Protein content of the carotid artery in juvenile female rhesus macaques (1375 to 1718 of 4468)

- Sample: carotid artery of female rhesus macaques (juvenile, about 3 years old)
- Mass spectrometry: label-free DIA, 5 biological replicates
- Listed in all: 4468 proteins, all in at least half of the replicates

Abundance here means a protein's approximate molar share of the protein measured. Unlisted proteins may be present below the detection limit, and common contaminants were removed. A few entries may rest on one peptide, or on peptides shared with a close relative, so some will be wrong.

| rank | id | protein name | abundance (ppm) | found in |
| --- | --- | --- | --- | --- |
| 1375 | C1QTNF5 | Complement C1q tumor necrosis factor-related protein 5 | 20 | 5/5 |
| 1376 | MAP3K20 | Mitogen-activated protein kinase kinase kinase 20 | 20 | 5/5 |
| 1377 | FAH | Fumarylacetoacetase | 20 | 5/5 |
| 1378 | G7NEN3 |  | 20 | 5/5 |
| 1379 | NDRG1 | N-myc downstream regulated 1 | 20 | 5/5 |
| 1380 | GPD2 | Glycerol-3-phosphate dehydrogenase | 20 | 5/5 |
| 1381 | PECR | Peroxisomal trans-2-enoyl-CoA reductase | 20 | 5/5 |
| 1382 | VPS29 | Vacuolar protein sorting-associated protein 29 | 20 | 5/5 |
| 1383 | EGK_14743 | Anaphylatoxin-like domain-containing protein | 20 | 5/5 |
| 1384 | I2CYY2 |  | 20 | 5/5 |
| 1385 | ECHDC1 | Ethylmalonyl-CoA decarboxylase | 20 | 5/5 |
| 1386 | F7ERJ8 |  | 20 | 5/5 |
| 1387 | PPFIBP1 | PPFIA binding protein 1 | 19 | 5/5 |
| 1388 | F2 | Prothrombin | 19 | 5/5 |
| 1389 | LMO7 | LIM domain 7 | 19 | 5/5 |
| 1390 | EGK_10871 | U1 small nuclear ribonucleoprotein 70 kDa | 19 | 5/5 |
| 1391 | PDAP1 | PDGFA associated protein 1 | 19 | 5/5 |
| 1392 | TM9SF3 | Transmembrane 9 superfamily member | 19 | 5/5 |
| 1393 | A0A1D5R724 |  | 19 | 5/5 |
| 1394 | H9EV60 |  | 19 | 5/5 |
| 1395 | F6QDA6 |  | 19 | 5/5 |
| 1396 | ETFDH | Electron transfer flavoprotein-ubiquinone oxidoreductase | 19 | 5/5 |
| 1397 | MAPRE3 | Microtubule-associated protein RP/EB family member 3 | 19 | 5/5 |
| 1398 | PSMF1 | Proteasome inhibitor PI31 subunit | 19 | 5/5 |
| 1399 | SRSF6 | Serine and arginine rich splicing factor 6 | 19 | 5/5 |
| 1400 | CZIB | CXXC motif containing zinc binding protein | 19 | 5/5 |
| 1401 | FARSB | Phenylalanine--tRNA ligase beta subunit | 19 | 5/5 |
| 1402 | FXR1 | RNA-binding protein FXR1 | 19 | 5/5 |
| 1403 | QARS1 | Glutamine--tRNA ligase | 19 | 5/5 |
| 1404 | TFG | Protein TFG isoform 1 | 19 | 5/5 |
| 1405 | A0A1D5QQR3 |  | 19 | 5/5 |
| 1406 | F7BA16 |  | 19 | 5/5 |
| 1407 | FBL | Fibrillarin | 19 | 5/5 |
| 1408 | PKLR | Pyruvate kinase | 19 | 5/5 |
| 1409 | HNRNPA0 | Heterogeneous nuclear ribonucleoprotein A0 | 19 | 5/5 |
| 1410 | NMT1 | Glycylpeptide N-tetradecanoyltransferase | 19 | 5/5 |
| 1411 | A0A1D5RJA5 |  | 19 | 5/5 |
| 1412 | ADSS2 | Adenylosuccinate synthetase isozyme 2 | 19 | 5/5 |
| 1413 | B2M | Beta-2-microglobulin | 19 | 4/5 |
| 1414 | TMT1A | Thiol methyltransferase 1A | 19 | 5/5 |
| 1415 | DNM3 | Dynamin-3 | 19 | 5/5 |
| 1416 | PSIP1 | PC4 and SFRS1-interacting protein | 19 | 5/5 |
| 1417 | SEC22B | Vesicle-trafficking protein SEC22b | 19 | 5/5 |
| 1418 | SMOC2 | SPARC related modular calcium binding 2 | 19 | 5/5 |
| 1419 | HM13 | Histocompatibility minor 13 | 19 | 5/5 |
| 1420 | FKBP3 | peptidylprolyl isomerase | 19 | 5/5 |
| 1421 | A0A1D5RAS1 |  | 19 | 5/5 |
| 1422 | EIF3A | Eukaryotic translation initiation factor 3 subunit A | 19 | 5/5 |
| 1423 | A0A1D5QBE0 |  | 19 | 5/5 |
| 1424 | GRHPR | Glyoxylate reductase/hydroxypyruvate reductase | 19 | 5/5 |
| 1425 | PPBP | C-X-C motif chemokine | 19 | 5/5 |
| 1426 | EGK_18389 | Acylphosphatase | 19 | 5/5 |
| 1427 | INA | Vimentin | 19 | 5/5 |
| 1428 | ALOX12 | Arachidonate 12-lipoxygenase, 12S type | 19 | 4/5 |
| 1429 | GBE1 | 1,4-alpha-glucan-branching enzyme | 19 | 5/5 |
| 1430 | EIF3F | Eukaryotic translation initiation factor 3 subunit F | 19 | 5/5 |
| 1431 | GLS | glutaminase | 19 | 5/5 |
| 1432 | FSCN1 | Fascin | 19 | 5/5 |
| 1433 | HRSP12 | 2-iminobutanoate/2-iminopropanoate deaminase | 19 | 5/5 |
| 1434 | EGK_11536 | ADP-ribosylation factor | 19 | 5/5 |
| 1435 | LIMCH1 | LIM and calponin homology domains 1 | 19 | 5/5 |
| 1436 | F7BA07 |  | 19 | 5/5 |
| 1437 | A0A1D5RDD4 |  | 19 | 5/5 |
| 1438 | EGK_16782 | Lysyl oxidase homolog | 19 | 5/5 |
| 1439 | A0A1D5Q8V1 |  | 19 | 5/5 |
| 1440 | A0A1D5Q311 |  | 19 | 5/5 |
| 1441 | A0A1D5QGF0 |  | 19 | 5/5 |
| 1442 | F6YSK1 | Ig-like domain-containing protein | 19 | 5/5 |
| 1443 | CTNND1 | Catenin delta 1 | 18 | 5/5 |
| 1444 | RAB4A | Ras-related protein Rab-4 | 18 | 5/5 |
| 1445 | FSD1L | RING-type E3 ubiquitin transferase | 18 | 4/5 |
| 1446 | NSDHL | Sterol-4-alpha-carboxylate 3-dehydrogenase, decarboxylating | 18 | 5/5 |
| 1447 | UGDH | UDP-glucose 6-dehydrogenase | 18 | 5/5 |
| 1448 | CNP | 2',3'-cyclic-nucleotide 3'-phosphodiesterase | 18 | 5/5 |
| 1449 | GSTT1 | glutathione transferase | 18 | 5/5 |
| 1450 | PTPN12 | Tyrosine-protein phosphatase non-receptor type 12 | 18 | 5/5 |
| 1451 | F7GF13 |  | 18 | 5/5 |
| 1452 | ARL6IP1 | 40S ribosomal protein S15a | 18 | 5/5 |
| 1453 | CD55 | Complement decay-accelerating factor | 18 | 5/5 |
| 1454 | A0A1D5R5B2 |  | 18 | 5/5 |
| 1455 | CRKL | Crk-like protein | 18 | 5/5 |
| 1456 | LOC716188 | Nipsnap homolog 3B | 18 | 5/5 |
| 1457 | SUB1 | Activated RNA polymerase II transcriptional coactivator p15 | 18 | 5/5 |
| 1458 | EGK_10578 | Delta(3,5)-Delta(2,4)-dienoyl-CoA isomerase, mitochondrial | 18 | 5/5 |
| 1459 | CNRIP1 | CB1 cannabinoid receptor-interacting protein 1 | 18 | 5/5 |
| 1460 | AHSA1 | Activator of 90 kDa heat shock protein ATPase homolog 1 | 18 | 5/5 |
| 1461 | A0A1D5R996 |  | 18 | 5/5 |
| 1462 | TST | Sulfurtransferase | 18 | 5/5 |
| 1463 | A0A1D5QTA7 |  | 18 | 5/5 |
| 1464 | APEH | Acylamino-acid-releasing enzyme | 18 | 5/5 |
| 1465 | NAPRT | Nicotinate phosphoribosyltransferase | 18 | 5/5 |
| 1466 | SAMM50 | SAMM50 sorting and assembly machinery component | 18 | 5/5 |
| 1467 | A0A1D5Q958 |  | 18 | 5/5 |
| 1468 | F6QL03 |  | 18 | 5/5 |
| 1469 | EGK_20384 | Peptidyl-prolyl cis-trans isomerase D | 18 | 5/5 |
| 1470 | GET1 | Guided entry of tail-anchored proteins factor 1 | 18 | 5/5 |
| 1471 | COL28A1 | Collagen alpha-1(XXVIII) chain | 18 | 5/5 |
| 1472 | FCGR2B | Low affinity immunoglobulin gamma Fc region receptor III-A | 18 | 5/5 |
| 1473 | H9H523 | Ig-like domain-containing protein | 18 | 5/5 |
| 1474 | NDUFA10 | NADH dehydrogenase [ubiquinone] 1 alpha subcomplex subunit 10, mitochondrial | 18 | 5/5 |
| 1475 | WARS1 | Solute carrier family 25 member 47 | 18 | 5/5 |
| 1476 | PRKAA1 | 5'-AMP-activated protein kinase catalytic subunit alpha-1 | 18 | 5/5 |
| 1477 | A0A1D5Q7M1 |  | 18 | 5/5 |
| 1478 | RTRAF | RNA transcription, translation and transport factor protein | 18 | 5/5 |
| 1479 | STT3B | Dolichyl-diphosphooligosaccharide--protein glycosyltransferase subunit STT3B | 18 | 5/5 |
| 1480 | MAMDC2 | MAM domain-containing protein 2 | 18 | 5/5 |
| 1481 | A0A0H4LFQ9 | Immunglobulin light chain variable region | 18 | 5/5 |
| 1482 | CDH13 | Cadherin-13 | 18 | 5/5 |
| 1483 | MOCS2 | Molybdopterin synthase sulfur carrier subunit | 18 | 5/5 |
| 1484 | AP2S1 | AP-2 complex subunit sigma | 18 | 5/5 |
| 1485 | F6WYP5 |  | 18 | 5/5 |
| 1486 | EGK_02846 | Ig-like domain-containing protein | 18 | 4/5 |
| 1487 | C14H11orf68 | Basophilic leukemia-expressed protein Bles03 | 18 | 5/5 |
| 1488 | RCN1 | Reticulocalbin-1 | 18 | 5/5 |
| 1489 | UBTD2 | Ubiquitin domain containing 2 | 18 | 5/5 |
| 1490 | ND5 | NADH-ubiquinone oxidoreductase chain 5 | 18 | 5/5 |
| 1491 | UBE2M | NEDD8-conjugating enzyme UBC12 | 18 | 5/5 |
| 1492 | SOST | Sclerostin | 18 | 5/5 |
| 1493 | A0A1D5RF77 |  | 18 | 5/5 |
| 1494 | GNB4 | G protein subunit beta 4 | 18 | 5/5 |
| 1495 | ARHGDIB | Rho GDP dissociation inhibitor beta | 18 | 5/5 |
| 1496 | EGK_21395 | Ig-like domain-containing protein | 18 | 5/5 |
| 1497 | C1S | Complement C1s subcomponent | 18 | 5/5 |
| 1498 | ALDH3A2 | Aldehyde dehydrogenase | 18 | 5/5 |
| 1499 | NFIA | Nuclear factor 1 | 17 | 5/5 |
| 1500 | ALAD | Delta-aminolevulinic acid dehydratase | 17 | 5/5 |
| 1501 | ANP32A | Acidic leucine-rich nuclear phosphoprotein 32 family member | 17 | 5/5 |
| 1502 | FGL2 | Fibroleukin | 17 | 5/5 |
| 1503 | PPP3CA | Serine/threonine-protein phosphatase | 17 | 5/5 |
| 1504 | TMEM50A | Transmembrane protein 50A | 17 | 5/5 |
| 1505 | ATP6V0D1 | V-type proton ATPase subunit | 17 | 5/5 |
| 1506 | I2CTI4 |  | 17 | 5/5 |
| 1507 | MTMR12 | Myotubularin-related protein 12 | 17 | 4/5 |
| 1508 | PSMD2 | 26S proteasome non-ATPase regulatory subunit 2 | 17 | 5/5 |
| 1509 | TNS2 | Tensin-2 | 17 | 5/5 |
| 1510 | YAP1 | Yes1 associated transcriptional regulator | 17 | 5/5 |
| 1511 | IPO7 | Importin 7 | 17 | 5/5 |
| 1512 | ACSS3 | Acyl-CoA synthetase short-chain family member 3, mitochondrial | 17 | 5/5 |
| 1513 | LRG1 | Leucine rich alpha-2-glycoprotein 1 | 17 | 5/5 |
| 1514 | JAM3 | Junctional adhesion molecule C | 17 | 5/5 |
| 1515 | MAP1LC3A | Microtubule associated protein 1 light chain 3 alpha | 17 | 5/5 |
| 1516 | ENDOD1 | Endonuclease domain containing 1 | 17 | 5/5 |
| 1517 | LMNB1 | Lamin B1 | 17 | 5/5 |
| 1518 | SLC8A3 | Solute carrier family 8 member A3 | 17 | 5/5 |
| 1519 | PAFAH1B3 | Platelet-activating factor acetylhydrolase IB subunit alpha1 | 17 | 5/5 |
| 1520 | RHOG | Rho-related GTP-binding protein RhoG | 17 | 5/5 |
| 1521 | DAPK3 | non-specific serine/threonine protein kinase | 17 | 5/5 |
| 1522 | NCAM1 | Neural cell adhesion molecule 1 | 17 | 5/5 |
| 1523 | F7HKR1 |  | 17 | 5/5 |
| 1524 | NDUFB4 | NADH dehydrogenase [ubiquinone] 1 beta subcomplex subunit 4 | 17 | 5/5 |
| 1525 | EGK_20226 | CD99 antigen | 17 | 5/5 |
| 1526 | A0A1D5RBF7 |  | 17 | 5/5 |
| 1527 | CPT1B | Carnitine O-palmitoyltransferase 1, muscle isoform | 17 | 4/5 |
| 1528 | SSR1 | Translocon-associated protein subunit alpha | 17 | 5/5 |
| 1529 | A0A1D5QDL5 |  | 17 | 5/5 |
| 1530 | FAM114A1 | Family with sequence similarity 114 member A1 | 17 | 5/5 |
| 1531 | ATP5PF | ATP synthase peripheral stalk subunit F6, mitochondrial | 17 | 5/5 |
| 1532 | A0A1D5QBC4 | RNA-binding protein 3 | 17 | 5/5 |
| 1533 | ISOC1 | Isochorismatase domain-containing protein 1 | 17 | 5/5 |
| 1534 | ENSA | Alpha-endosulfine | 17 | 5/5 |
| 1535 | ELOC | Elongin-C | 17 | 5/5 |
| 1536 | POR | NADPH--cytochrome P450 reductase | 17 | 5/5 |
| 1537 | MACROD1 | MACRO domain-containing protein 1 | 17 | 5/5 |
| 1538 | EGK_11564 | Inter-alpha-trypsin inhibitor heavy chain 4 | 17 | 4/5 |
| 1539 | HGS | Hepatocyte growth factor-regulated tyrosine kinase substrate | 17 | 5/5 |
| 1540 | LRBA | Lipopolysaccharide-responsive and beige-like anchor protein | 17 | 5/5 |
| 1541 | A0A1D5R7B1 |  | 17 | 4/5 |
| 1542 | STAT3 | Signal transducer and activator of transcription | 17 | 5/5 |
| 1543 | A0A1D5RCH0 |  | 17 | 5/5 |
| 1544 | A0A1D5QFW7 |  | 17 | 5/5 |
| 1545 | TWF2 | Twinfilin actin binding protein 2 | 17 | 5/5 |
| 1546 | PDXP | Chronophin | 17 | 4/5 |
| 1547 | PYGL | Alpha-1,4 glucan phosphorylase | 17 | 5/5 |
| 1548 | HNRNPL | Heteroous nuclear ribonucleoprotein L | 17 | 5/5 |
| 1549 | A0A1D5Q4P4 |  | 17 | 5/5 |
| 1550 | CPNE6 | Copine-6 | 17 | 5/5 |
| 1551 | CD36 | Platelet glycoprotein 4 | 17 | 5/5 |
| 1552 | F6W271 |  | 17 | 5/5 |
| 1553 | PURB | Purine rich element binding protein B | 17 | 5/5 |
| 1554 | GARS1 | Glycine--tRNA ligase | 17 | 5/5 |
| 1555 | A0A0H4LVF2 | Immunglobulin light chain variable region | 17 | 5/5 |
| 1556 | CENPV | Centromere protein V | 17 | 5/5 |
| 1557 | SNX5 | Sorting nexin | 17 | 5/5 |
| 1558 | NDUFB8 | NADH dehydrogenase [ubiquinone] 1 beta subcomplex subunit 8, mitochondrial | 17 | 5/5 |
| 1559 | PSMB2 | Proteasome subunit beta | 17 | 5/5 |
| 1560 | GLRX3 | Glutaredoxin-3 | 17 | 5/5 |
| 1561 | SSB | La ribonucleoprotein | 17 | 5/5 |
| 1562 | PPP1R12C | Protein phosphatase 1 regulatory subunit 12C | 17 | 5/5 |
| 1563 | A0A1D5QGI9 |  | 17 | 5/5 |
| 1564 | A0A1D5QEI2 |  | 16 | 5/5 |
| 1565 | FKBP9 | peptidylprolyl isomerase | 16 | 5/5 |
| 1566 | NDUFA13 | NADH dehydrogenase [ubiquinone] 1 alpha subcomplex subunit 13 | 16 | 5/5 |
| 1567 | OGDHL | 2-oxoglutarate dehydrogenase-like, mitochondrial | 16 | 5/5 |
| 1568 | NUCB1 | Nucleobindin-1 | 16 | 5/5 |
| 1569 | A0A1D5RJ46 |  | 16 | 4/5 |
| 1570 | DUSP15 | Dual specificity protein phosphatase 15 | 16 | 5/5 |
| 1571 | LRRFIP1 | LRR binding FLII interacting protein 1 | 16 | 5/5 |
| 1572 | A0A1D5QV99 |  | 16 | 5/5 |
| 1573 | EGK_09942 | Perilipin-4 | 16 | 5/5 |
| 1574 | IRAK1 | Interleukin-1 receptor-associated kinase 1 | 16 | 4/5 |
| 1575 | PSMD14 | 26S proteasome non-ATPase regulatory subunit 14 | 16 | 5/5 |
| 1576 | A0A1D5REF1 |  | 16 | 5/5 |
| 1577 | BLOC1S5 | Eukaryotic translation elongation factor 1 epsilon-1 | 16 | 5/5 |
| 1578 | EGK_14678 | Phostensin | 16 | 3/5 |
| 1579 | PLIN1 | Perilipin | 16 | 5/5 |
| 1580 | A0A1D5QKT2 |  | 16 | 4/5 |
| 1581 | PTPN11 | Tyrosine-protein phosphatase non-receptor type | 16 | 5/5 |
| 1582 | A0A1D5QBE1 |  | 16 | 5/5 |
| 1583 | LDHD | Probable D-lactate dehydrogenase, mitochondrial | 16 | 3/5 |
| 1584 | A0A1D5Q622 |  | 16 | 5/5 |
| 1585 | A0A1D5R848 |  | 16 | 5/5 |
| 1586 | A0A1D5QWM5 |  | 16 | 5/5 |
| 1587 | LNPK | Endoplasmic reticulum junction formation protein lunapark | 16 | 5/5 |
| 1588 | F6RSH7 |  | 16 | 5/5 |
| 1589 | A0A1D5RKZ4 |  | 16 | 5/5 |
| 1590 | PREP | Prolyl endopeptidase | 16 | 5/5 |
| 1591 | IARS2 | Isoleucine--tRNA ligase, mitochondrial | 16 | 5/5 |
| 1592 | ITGA7 | Integrin alpha-7 | 16 | 5/5 |
| 1593 | LIMD1 | LIM domain-containing protein 1 | 16 | 5/5 |
| 1594 | STMN2 | Stathmin | 16 | 5/5 |
| 1595 | A0A1D5QIE6 |  | 16 | 5/5 |
| 1596 | ENPP1 | Ectonucleotide pyrophosphatase/phosphodiesterase family member 1 | 16 | 5/5 |
| 1597 | RPL32 | Ribosomal protein L32 | 16 | 5/5 |
| 1598 | NCKAP1 | Nck-associated protein 1 | 16 | 5/5 |
| 1599 | A0A1D5Q9A9 |  | 16 | 5/5 |
| 1600 | PALM2AKAP2 | PALM2 and AKAP2 fusion | 16 | 5/5 |
| 1601 | PSMD8 | 26S proteasome non-ATPase regulatory subunit 8 | 16 | 5/5 |
| 1602 | COL6A6 | Collagen type VI alpha 6 chain | 16 | 5/5 |
| 1603 | LRRC59 | Leucine-rich repeat-containing protein 59 | 16 | 5/5 |
| 1604 | GNAI3 | G protein subunit alpha i3 | 16 | 5/5 |
| 1605 | MLEC | Malectin | 16 | 5/5 |
| 1606 | RAB22A | RAB22A, member RAS onco family | 16 | 5/5 |
| 1607 | MAP3K3 | mitogen-activated protein kinase kinase kinase | 16 | 5/5 |
| 1608 | STXBP3 | Syntaxin-binding protein 3 | 16 | 5/5 |
| 1609 | EGK_06231 | 182 kDa tankyrase-1-binding protein | 16 | 5/5 |
| 1610 | A0A1D5QPV3 |  | 16 | 5/5 |
| 1611 | FUCA1 | Tissue alpha-L-fucosidase | 16 | 5/5 |
| 1612 | A0A1D5QF29 |  | 16 | 4/5 |
| 1613 | ABCA8 | ATP binding cassette subfamily A member 8 | 16 | 5/5 |
| 1614 | OTUB1 | Ubiquitin thioesterase OTUB1 | 16 | 5/5 |
| 1615 | A0A1D5RGK5 |  | 16 | 5/5 |
| 1616 | EGK_10000 | Thyroid receptor-interacting protein 10 | 16 | 5/5 |
| 1617 | F7D9J7 |  | 16 | 5/5 |
| 1618 | UFC1 | Ubiquitin-fold modifier-conjugating enzyme 1 | 16 | 5/5 |
| 1619 | NES | Nestin | 16 | 5/5 |
| 1620 | F6WPP9 |  | 16 | 5/5 |
| 1621 | EGK_07118 | Thymocyte nuclear protein 1 | 16 | 5/5 |
| 1622 | NUDT5 | ADP-sugar pyrophosphatase | 16 | 5/5 |
| 1623 | OAT | Ornithine aminotransferase | 16 | 5/5 |
| 1624 | MX1 | Interferon-induced GTP-binding protein Mx1 | 16 | 5/5 |
| 1625 | CYB5B | Cytochrome b5 type B | 16 | 5/5 |
| 1626 | C5 | Complement C5 | 16 | 5/5 |
| 1627 | CISD2 | CDGSH iron-sulfur domain-containing protein 2 | 16 | 5/5 |
| 1628 | ND3 | NADH-ubiquinone oxidoreductase chain 3 | 16 | 4/5 |
| 1629 | EGK_03985 | Transmembrane protein 43 | 16 | 5/5 |
| 1630 | A0A1D5Q4F9 |  | 16 | 5/5 |
| 1631 | PRKDC | DNA-dependent protein kinase catalytic subunit | 16 | 5/5 |
| 1632 | H9Z620 |  | 16 | 5/5 |
| 1633 | C1H1orf198 | Chromosome 1 C1orf198 homolog | 16 | 5/5 |
| 1634 | EGK_04310 | Density-regulated protein | 16 | 5/5 |
| 1635 | GSTK1 | Glutathione S-transferase kappa | 16 | 5/5 |
| 1636 | DIAPH2 | Diaphanous related formin 2 | 16 | 5/5 |
| 1637 | LTC4S | Leukotriene C4 synthase | 16 | 4/5 |
| 1638 | DHX29 | ATP-dependent RNA helicase DHX29 | 15 | 4/5 |
| 1639 | ACADSB | Short/branched chain specific acyl-CoA dehydrogenase, mitochondrial | 15 | 5/5 |
| 1640 | GLUL | Glutamine synthetase | 15 | 5/5 |
| 1641 | A0A1D5QS32 |  | 15 | 5/5 |
| 1642 | PICALM | Phosphatidylinositol binding clathrin assembly protein | 15 | 5/5 |
| 1643 | HSDL2 | Hydroxysteroid dehydrogenase-like protein 2 | 15 | 5/5 |
| 1644 | A0A1D5QQW6 |  | 15 | 5/5 |
| 1645 | IAH1 | Isoamyl acetate-hydrolyzing esterase 1 homolog | 15 | 5/5 |
| 1646 | EMILIN2 | EMILIN-2 | 15 | 5/5 |
| 1647 | SURF4 | Surfeit locus protein 4 | 15 | 5/5 |
| 1648 | CMAS | N-acylneuraminate cytidylyltransferase | 15 | 5/5 |
| 1649 | RAB9A | small monomeric GTPase | 15 | 5/5 |
| 1650 | TMED4 | Transmembrane emp24 domain-containing protein 4 | 15 | 5/5 |
| 1651 | LARS1 | Leucine--tRNA ligase, cytoplasmic | 15 | 5/5 |
| 1652 | STK38L | non-specific serine/threonine protein kinase | 15 | 5/5 |
| 1653 | A0A1D5QJG0 |  | 15 | 5/5 |
| 1654 | ARL2 | ADP-ribosylation factor-like protein 2 | 15 | 5/5 |
| 1655 | PABPC4 | Polyadenylate-binding protein | 15 | 5/5 |
| 1656 | EGK_13528 | TSC22 domain family protein 4 | 15 | 4/5 |
| 1657 | ATP6V1G1 | V-type proton ATPase subunit G | 15 | 5/5 |
| 1658 | LZIC | Protein LZIC | 15 | 5/5 |
| 1659 | C6 | Complement component C6 | 15 | 5/5 |
| 1660 | EIF3I | Eukaryotic translation initiation factor 3 subunit I | 15 | 5/5 |
| 1661 | LOC711104 | RNA-binding protein Luc7-like | 15 | 5/5 |
| 1662 | PIR | Pirin | 15 | 5/5 |
| 1663 | DLAT | Dihydrolipoamide acetyltransferase component of pyruvate dehydrogenase complex | 15 | 5/5 |
| 1664 | LOC703365 | Heterogeneous nuclear ribonucleoprotein H2 | 15 | 5/5 |
| 1665 | PGAM2 | Phosphoglycerate mutase | 15 | 4/5 |
| 1666 | A0A1D5Q933 |  | 15 | 5/5 |
| 1667 | CENPE | Centromere-associated protein E | 15 | 5/5 |
| 1668 | THTPA | Thiamine-triphosphatase | 15 | 5/5 |
| 1669 | A0A0H4LHQ5 | Immunglobulin light chain variable region | 15 | 4/5 |
| 1670 | EGK_21465 | Large ribosomal subunit protein eL33 | 15 | 5/5 |
| 1671 | IGFBP6 | Insulin-like growth factor-binding protein 6 | 15 | 5/5 |
| 1672 | EGK_13433 | Protein sidekick-1 | 15 | 5/5 |
| 1673 | EGK_06896 | Interleukin-18 | 15 | 4/5 |
| 1674 | TBC1D8B | TBC1 domain family member 8B | 15 | 5/5 |
| 1675 | PSMC5 | 26S proteasome regulatory subunit 8 | 15 | 5/5 |
| 1676 | MAT2B | Methionine adenosyltransferase 2 subunit beta | 15 | 5/5 |
| 1677 | TRIOBP | TRIO and F-actin binding protein | 15 | 5/5 |
| 1678 | EGK_02851 | Ig-like domain-containing protein | 15 | 5/5 |
| 1679 | EGK_06285 | Mitochondrial carrier homolog 2 | 15 | 5/5 |
| 1680 | TMEM97 | Transmembrane protein 97 | 15 | 4/5 |
| 1681 | F7H4L0 |  | 15 | 5/5 |
| 1682 | MYOZ2 | Myozenin 2 | 15 | 5/5 |
| 1683 | SEC61G | Protein transport protein Sec61 subunit gamma | 15 | 5/5 |
| 1684 | TOM1 | Target of myb1 membrane trafficking protein | 15 | 5/5 |
| 1685 | PDCD10 | Programmed cell death 10 | 15 | 5/5 |
| 1686 | A0A1D5Q0T7 |  | 15 | 5/5 |
| 1687 | DHX15 | ATP-dependent RNA helicase DHX15 | 15 | 5/5 |
| 1688 | EGK_18630 | Ig-like domain-containing protein | 15 | 5/5 |
| 1689 | RUVBL2 | RuvB-like helicase | 15 | 5/5 |
| 1690 | F6QFM9 |  | 15 | 5/5 |
| 1691 | SPARCL1 | SPARC-like protein 1 | 15 | 5/5 |
| 1692 | HIBADH | 3-hydroxyisobutyrate dehydrogenase | 15 | 5/5 |
| 1693 | ACOT13 | Acyl-coenzyme A thioesterase 13 | 15 | 5/5 |
| 1694 | AGO1 | Protein argonaute-1 | 15 | 5/5 |
| 1695 | EGK_12517 | Serine/threonine-protein phosphatase CPPED1 | 15 | 5/5 |
| 1696 | PPME1 | Protein phosphatase methylesterase 1 | 15 | 5/5 |
| 1697 | SNX6 | Sorting nexin | 15 | 5/5 |
| 1698 | F1D882 | Anti-quaternary epitope monoclonal antibody heavy chain | 15 | 5/5 |
| 1699 | ACAT2 | Acetyl-CoA acetyltransferase 2 | 15 | 5/5 |
| 1700 | H1-10 | H1.10 linker histone | 15 | 5/5 |
| 1701 | MAPT | Microtubule-associated protein | 15 | 5/5 |
| 1702 | SNTA1 | Alpha-1-syntrophin | 15 | 5/5 |
| 1703 | TMEM33 | Transmembrane protein 33 | 15 | 5/5 |
| 1704 | AGK | Acylglycerol kinase, mitochondrial | 15 | 5/5 |
| 1705 | EGK_10515 | Tubulin-folding cofactor B | 15 | 5/5 |
| 1706 | SCIN | Scinderin | 15 | 4/5 |
| 1707 | SLC29A1 | Heat shock protein 90 alpha family class B member 1 | 15 | 5/5 |
| 1708 | PRPSAP2 | Phosphoribosyl pyrophosphate synthase-associated protein 2 | 15 | 5/5 |
| 1709 | HBG | Hemoglobin subunit gamma | 15 | 5/5 |
| 1710 | KIF15 | Kinesin-like protein KIF15 | 15 | 5/5 |
| 1711 | Mamu-A1 | MHC class I antigen | 15 | 5/5 |
| 1712 | F7HUG4 |  | 14 | 5/5 |
| 1713 | F6ZV06 |  | 14 | 5/5 |
| 1714 | A0A1D5QCN4 |  | 14 | 5/5 |
| 1715 | PCCA | Propionyl-CoA carboxylase alpha chain, mitochondrial | 14 | 5/5 |
| 1716 | TIMP1 | Metalloproteinase inhibitor 1 | 14 | 5/5 |
| 1717 | SNRPE | Small nuclear ribonucleoprotein E | 14 | 5/5 |
| 1718 | FAM98A | Family with sequence similarity 98 member A | 14 | 5/5 |